## Chlamydomonas reinhardtii PHC4 – Cell wall protein pherophorin-C4 [A8IYF5]

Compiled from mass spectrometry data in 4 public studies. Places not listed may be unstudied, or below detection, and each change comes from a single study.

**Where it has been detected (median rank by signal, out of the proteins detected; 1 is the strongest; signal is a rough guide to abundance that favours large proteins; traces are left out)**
cultured cells [#1600 of 2700 (2 studies, 1200 to 2100)]

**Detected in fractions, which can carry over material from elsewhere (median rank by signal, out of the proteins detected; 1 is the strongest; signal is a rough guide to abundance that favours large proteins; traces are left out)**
cultured cells, extracellular vesicles [#71 of 1400 (1 study)]

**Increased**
fmg1a-fmg1b double mutant vs wild type [isolated cilia of Chlamydomonas reinhardtii strain CC-124 (M32)]: quantified only in fmg1a fmg1b (n=5)